**B1ARW8 – Uncharacterized protein C1orf122 homolog, Mus musculus**

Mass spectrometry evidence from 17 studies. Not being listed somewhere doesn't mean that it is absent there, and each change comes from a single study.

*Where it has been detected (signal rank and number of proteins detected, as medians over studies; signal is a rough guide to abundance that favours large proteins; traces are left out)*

embryonic stem cells [rank 3500 of 5900 (2 studies, 3000 to 3900)]
CD8+ T cells [rank 4300 of 7500 (2 studies, 4300 to 4400)]
liver [rank 3800 of 5700 (9 studies, middle half 2700 to 4300)]
glomeruli [rank 6300 of 9700 (1 study)]

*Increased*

mouse Hepa1-6 hepatoma cells | 6-AN/Cys@ZIF-8 (24 h) vs untreated | 1.5× (n=4)
sorted male germ cells from mouse testis | early diplotene vs late pachytene spermatocytes | 1.8× (n=3)

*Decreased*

brain of C57BL/6J mice | 4 weeks vs 1 week of age | 1.9× (n=9)
primary hepatocytes isolated from liver of adult male C57BL/6NTac mice and 2D-cultured vs liver of adult male C57BL/6NTac mice | 24 h 2D culture of primary hepatocytes vs whole liver | 3.5× (n=8)